== rnmV Ribonuclease M5 in Staphylococcus aureus ==

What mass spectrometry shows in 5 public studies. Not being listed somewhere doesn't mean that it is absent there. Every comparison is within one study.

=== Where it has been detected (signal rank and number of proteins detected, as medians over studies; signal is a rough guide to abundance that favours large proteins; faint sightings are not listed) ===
* cultured cells; no. 1000 of 1800 (4 studies, 810 to 1300)

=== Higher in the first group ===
* Staphylococcus aureus USA300 JE2 cultures in BHI broth; cefazolin (16 µg/mL) vs untreated: 1.8× (n=3)

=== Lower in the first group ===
* Staphylococcus aureus NCTC8325 cultures in Mueller-Hinton broth; stationary phase vs exponential phase: 3× (n=4)
* Staphylococcus aureus USA300 Lac (JE2) cells; 6 µM L15 (5 h) vs DMSO: 1.9× (n=4)
* cells of Staphylococcus aureus USA300 LAC grown in TSB; 6 h vs 3 h of growth: 1.6× (n=4)
* cells of Staphylococcus aureus USA300 LAC grown in TSB; 16 h vs 3 h of growth: 3.6× (n=4)